## NUDT14, Uridine diphosphate glucose pyrophosphatase NUDT14, Bos taurus

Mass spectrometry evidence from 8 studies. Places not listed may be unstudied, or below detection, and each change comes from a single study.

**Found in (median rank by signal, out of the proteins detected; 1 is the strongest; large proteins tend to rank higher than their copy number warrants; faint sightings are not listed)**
• liver [no. 270 of 720 (1 study)]
• vitreous humor [no. 720 of 1200 (1 study)]
• anterior pituitary [no. 1300 of 3800 (1 study)]
• testis [no. 1600 of 4400 (1 study)]
• submandibular gland [no. 1600 of 3100 (1 study)]
• kidney [no. 2200 of 5200 (1 study)]
• arcuate nucleus [no. 2200 of 4300 (1 study)]
• myoblasts [no. 2700 of 4800 (1 study)]